Title: ZMO1042 TPM domain-containing protein in Zymomonas mobilis

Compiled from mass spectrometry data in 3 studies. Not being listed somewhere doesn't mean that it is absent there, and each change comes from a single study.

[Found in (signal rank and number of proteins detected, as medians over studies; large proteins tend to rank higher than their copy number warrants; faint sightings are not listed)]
  cultured cells — no. 1100 of 1600 (1 study)

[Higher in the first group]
  aerobic vs anaerobic growth, rich medium, growth phase — Zymomonas mobilis ZM4 cells grown in rich medium with glucose — 1.5-fold (n=3)
  aerobic vs anaerobic growth, rich medium, stationary phase — Zymomonas mobilis ZM4 cells grown in rich medium with glucose — 1.9-fold (n=3)

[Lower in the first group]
  50% hydrolysate vs minimal medium — Zymomonas mobilis ZM4 cultures grown anaerobically — 1.5-fold (n=3)